# Mus musculus Rnf167 E3 ubiquitin-protein ligase RNF167

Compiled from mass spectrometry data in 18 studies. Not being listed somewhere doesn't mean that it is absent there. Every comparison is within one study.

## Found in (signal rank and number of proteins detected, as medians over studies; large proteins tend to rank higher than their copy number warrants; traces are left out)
MIN6 cells; #3400 of 8300 (1 study)
round spermatids; #2900 of 5200 (1 study)
pancreatic islets; #4600 of 8500 (2 studies, 3400 to 5800)
mast cells; #4100 of 6600 (1 study)
stomach; #4600 of 7700 (1 study)
brain; #4900 of 8600 (2 studies, 3700 to 6100)
podocytes; #4900 of 7400 (1 study)
embryonic fibroblasts; #5300 of 8500 (2 studies, 4900 to 5800)
kidney glomerulus; #5500 of 8800 (1 study)
hippocampus; #5500 of 8400 (1 study)
testis; #5800 of 8400 (1 study)
hepatoma cells; #6000 of 8600 (1 study)
kidney; #7100 of 11000 (1 study)

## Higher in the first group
zygotene vs leptotene spermatocytes, in sorted male germ cells from mouse testis: 3.1-fold (n=3)
early diplotene vs late pachytene spermatocytes, in sorted male germ cells from mouse testis: 2.1-fold (n=3)

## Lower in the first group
methyl beta-cyclodextrin (24 h) vs vehicle, in membrane fraction of bone marrow cells from INR leukemic mice cultured ex vivo: 1.6-fold (n=3)
IgE and IL-33 vs untreated, in cultured primary mouse mast cells: 1.9-fold (n=4)
IL-4 and IL-33 vs untreated, in cultured primary mouse mast cells: 1.7-fold (n=4)
IgE, IL-4 and IL-33 vs untreated, in cultured primary mouse mast cells: 1.8-fold (n=4)

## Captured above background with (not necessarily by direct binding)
LysoTag lysosome IP vs mock IP, VPS35 D620N, in anti-HA pull-downs from immortalized mouse embryonic fibroblasts: 11-fold (n=6)

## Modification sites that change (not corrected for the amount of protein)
T288 phosphorylation (Q91XF4): pilocarpine-induced status epilepticus vs mock treatment, both 4 h after, diazepam given to both, in hippocampus of adult male C57BL/6N mice: 1.3-fold higher (n=4)